## Small molecules in serum of children with Plasmodium falciparum malaria, positive-ion reversed-phase LC-MS (rows 1–120 of 240)

Children from a rural Burkina Faso cohort who were enrolled free of infection were sampled again when they developed Plasmodium falciparum malaria, during the blood stage when parasites multiply inside red blood cells. Serum metabolites were extracted with methanol and profiled by untargeted reversed-phase UPLC-MS/MS in positive ion mode.

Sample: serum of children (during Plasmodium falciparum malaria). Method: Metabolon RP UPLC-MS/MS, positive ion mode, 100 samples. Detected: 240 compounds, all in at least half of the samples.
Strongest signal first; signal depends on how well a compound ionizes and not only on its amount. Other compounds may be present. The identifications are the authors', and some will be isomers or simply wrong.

1. Proline
2. Valine
3. Glutamine
4. Phenylalanine
5. Leucine
6. Betaine
7. Creatine
8. Alanine
9. Isoleucine
10. Arginine
11. Choline
12. Creatinine
13. Glutamic acid
14. Urea
15. Serine
16. Carnitine
17. Tryptophan
18. Lysine
19. Threonine
20. Asparagine
21. Ornithine
22. Tyrosine
23. Cholesterol
24. Methionine
25. Tryptophan betaine
26. Glycerophosphocholine
27. Glycine
28. trans-4-Hydroxyproline
29. Taurine
30. Dimethylglycine
31. Citrulline
32. CAR 2:0
33. 2-Aminobutyric acid
34. Aspartic acid
35. alpha-Tocopherol
36. Stachydrine
37. Citric acid
38. Pipecolic acid
39. Pro-Hyp-Pro
40. ADMA or SDMA
41. 2-Piperidinone
42. Trimethylamine N-oxide
43. 5-Aminovaleric acid betaine
44. Deoxycarnitine
45. Bilirubin
46. gamma-Glutamylglutamine
47. Pyroglutamine
48. 3-Aminoisobutyric acid
49. N-Acetylglycine
50. Thioproline
51. N-Methylproline
52. N,N,N-Trimethyl-alanylproline betaine
53. Kynurenine
54. N6-Methyllysine
55. 3-Methylhistidine | detected in 99 of 100
56. Phosphate
57. N6,N6-Dimethyllysine
58. Trigonelline
59. Cysteinylglycine disulfide
60. N6,N6,N6-Trimethyllysine
61. CAR 3:0
62. Hypotaurine
63. beta-Alanine
64. 1-Methylhistidine
65. N-Acetylisoputreanine
66. Methionine sulfoxide
67. CAR 10:1
68. Homoarginine
69. Cystine
70. S-Methylcysteine sulfoxide
71. Cysteine
72. CAR 4:0
73. CAR 10:0
74. Glycerophosphoethanolamine
75. N-Acetylglucosamine or N-Acetylgalactosamine | detected in 99 of 100
76. CAR 8:0
77. Retinol
78. 3-Ureidopropionic acid
79. Imidazolelactic acid
80. Leucylalanine | detected in 98 of 100
81. CAR 12:1
82. Linoleoylcholine
83. Betonicine | detected in 98 of 100
84. Serotonin
85. 7-Methylguanine
86. Sarcosine
87. CAR 18:1
88. Palmitoylcholine
89. Guanidoacetic acid
90. N-Acetylputrescine
91. Homostachydrine
92. Biliverdin
93. CAR 18:2
94. 1-Methyladenosine
95. Urocanic acid
96. 5-Methylthioribose
97. CAR 5:0
98. 1-Methyl-4-imidazoleacetic acid
99. Ergothioneine
100. gamma-Glutamylglycine
101. CAR 16:0
102. Sphingosine
103. N-Acetylneuraminic acid
104. N-Acetylarginine
105. gamma-Tocopherol or beta-Tocopherol
106. Arachidonoylcholine
107. N1-Methyl-2-pyridone-5-carboxamide
108. Glycylvaline
109. Methionine sulfone
110. 1-Ribosylimidazoleacetic acid
111. Phosphocholine
112. gamma-Glutamylserine
113. Sphingosine 1-phosphate
114. Oleoylcholine
115. Stearoylcholine | detected in 99 of 100
116. CAR 14:1 | detected in 98 of 100
117. 5-Hydroxylysine
118. N1-Acetylspermidine or N8-Acetylspermidine
119. Cysteinylglycine
120. 2'-O-Methylcytidine | detected in 99 of 100

Amino acids dominate, led by proline, valine and glutamine, with betaine, creatine and choline close behind. The heme breakdown products bilirubin, biliverdin and urobilin are detected, consistent with red cell destruction in this disease. A cysteine conjugate of acetaminophen is also detected, which likely reflects paracetamol given for fever.